Isocitrate dehydrogenase [NAD] catalytic subunit 6, mitochondrial (IDH6) in Arabidopsis thaliana

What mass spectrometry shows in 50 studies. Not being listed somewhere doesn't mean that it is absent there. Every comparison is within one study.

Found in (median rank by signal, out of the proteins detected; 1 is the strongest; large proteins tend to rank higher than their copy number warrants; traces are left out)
root | no. 550 of 5700 (6 studies, 120 to 1800)
cell suspension culture | no. 830 of 4800 (1 study)
rosette | no. 790 of 3800 (3 studies, 790 to 1300)
cultured cells | no. 790 of 3500 (3 studies, 600 to 980)
seedling | no. 1000 of 4700 (13 studies, middle half 880 to 1900)
seedling (Arabidopsis thaliana with Actinacidiphila bryophytorum) | no. 830 of 2400 (1 study)
seedling (Arabidopsis thaliana with Actinacidiphila cocklensis) | no. 890 of 2400 (1 study)
leaf trichomes | no. 570 of 940 (1 study)
leaf | no. 1100 of 2900 (8 studies, middle half 880 to 1500)
whole plant | no. 1800 of 4600 (5 studies, 1500 to 3100)
shoot | no. 2000 of 5200 (4 studies, 1200 to 2500)
mature pollen | no. 2200 of 3700 (1 study)
leaf epidermis (Arabidopsis thaliana with Fusarium graminearum) | no. 2500 of 3600 (1 study)
seed | no. 3800 of 7800 (1 study)

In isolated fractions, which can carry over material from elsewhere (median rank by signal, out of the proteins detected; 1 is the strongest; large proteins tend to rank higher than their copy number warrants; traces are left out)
cell suspension culture, soluble fraction | no. 880 of 6000 (1 study)
chloroplasts | no. 1100 of 3700 (1 study)

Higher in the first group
pNHP1 line vs wild type — leaves of 28-day-old Arabidopsis thaliana plants — 1.9-fold (n=3)
pNHP2 line vs wild type — leaves of 28-day-old Arabidopsis thaliana plants — 2-fold (n=3)
G. diazotrophicus PAL5 volatiles (21 days) vs no volatiles — roots of Arabidopsis thaliana seedlings — 1.8-fold (n=3)
Cvi-0 vs Col-0, imbibed seeds, monosomal fraction — seeds of Arabidopsis thaliana accession Cvi-0 vs seeds of Arabidopsis thaliana accession Col-0 — 2.1-fold (n=3)
var1-1 mutant vs wild type, under cold stress at 12 °C — whole Arabidopsis thaliana plants — 2.4-fold (n=3)
nitrogen starvation vs control with nitrogen — Arabidopsis thaliana Col-0 plants — 1.5-fold (n=4)

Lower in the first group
imbibed (48 h) vs freshly harvested seeds, polysomal fraction — seeds of Arabidopsis thaliana accession Col-0 — 3-fold (n=3)

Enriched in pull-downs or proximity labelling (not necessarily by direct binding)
IMTACT affinity-purified vs crude mitochondrial fraction, flower buds — mitochondria from flower buds of Arabidopsis thaliana expressing the IMTACT construct — 2.3-fold (n=4)
MTF BirA mitochondrial pull-down vs wild-type control pull-down — streptavidin pull-downs of mitochondria from Arabidopsis thaliana root cell cultures — 2.2-fold (n=3)
mRACE pull-down of MTF-labelled mitochondria vs wild-type negative control, root cultures — mRACE affinity purifications from Arabidopsis thaliana root cultures — 2.1-fold (n=3)
mRACE pull-down of MTF-labelled mitochondria vs wild-type negative control, seedlings — mRACE affinity purifications from seedlings of Arabidopsis thaliana — 2.7-fold (n=4)
Turbo-FMT pull-down vs Turbo-YFP pull-down — streptavidin pull-downs of biotinylated proteins from Arabidopsis thaliana seedlings — quantified only in Turbo-FMT (n=3)